Bos taurus Catechol O-methyltransferase (COMT) [A7MBI7]

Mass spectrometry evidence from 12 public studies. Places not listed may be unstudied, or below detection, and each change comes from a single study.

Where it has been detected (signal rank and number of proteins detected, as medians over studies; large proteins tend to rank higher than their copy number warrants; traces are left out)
  kidney	no. 670 of 5200 (1 study)
  anterior pituitary	no. 960 of 3800 (1 study)
  arcuate nucleus	no. 1100 of 4300 (1 study)
  submandibular gland	no. 1000 of 3100 (1 study)
  myoblasts	no. 1500 of 4800 (1 study)
  milk somatic cells	no. 1000 of 1500 (1 study)
  granulosa cells	no. 1800 of 4100 (1 study)
  MDBK cells	no. 1700 of 3100 (1 study)
  MDBK cells (Bos taurus with Caprine alphaherpesvirus 1)	no. 1700 of 3100 (1 study)
  testis	no. 3100 of 4400 (1 study)

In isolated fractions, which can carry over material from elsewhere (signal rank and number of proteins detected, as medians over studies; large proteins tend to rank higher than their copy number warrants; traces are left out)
  rod outer segments, membranes	no. 790 of 2900 (1 study)
  heart, mitochondria	no. 870 of 3500 (1 study)

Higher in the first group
  heat inactivation after EV depletion vs no heat inactivation — small extracellular vesicles isolated by ultracentrifugation from foetal bovine serum — 3.8-fold (n=3)
  heat inactivation after EV depletion vs heat inactivation before EV depletion — small extracellular vesicles isolated by ultracentrifugation from foetal bovine serum — 2.8-fold (n=3)
  conventional differentiation medium vs undifferentiated myoblasts in myoblast medium — primary bovine myoblast lines derived from skeletal muscle and expanded in culture — 1.7-fold (n=2)